# Chitin synthase (hpo-3) in Caenorhabditis elegans

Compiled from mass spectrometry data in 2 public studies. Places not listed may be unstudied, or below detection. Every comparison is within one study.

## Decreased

  UV-B (60 mJ/cm2, 6 h) vs mock treatment, in whole L1 larvae of Caenorhabditis elegans (wild type N2): 2.1x (n=5)
  UV-B (60 mJ/cm2, 6 h) vs mock treatment, in whole L1 larvae of Caenorhabditis elegans lin-52(n771) mutants: 1.9x (n=5)

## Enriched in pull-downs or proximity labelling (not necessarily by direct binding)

  SUTU-7::TurboID pull-down vs SEC-61.B TurboID control, in streptavidin pull-downs of biotinylated proteins from whole L4/young adult Caenorhabditis elegans MP3 strain: 3.3x (n=3)
  SUTU-7::TurboID pull-down in maco-1 mutant vs SEC-61.B TurboID control, in streptavidin pull-downs of biotinylated proteins from whole L4/young adult Caenorhabditis elegans MP3 strain: 3.7x (n=3)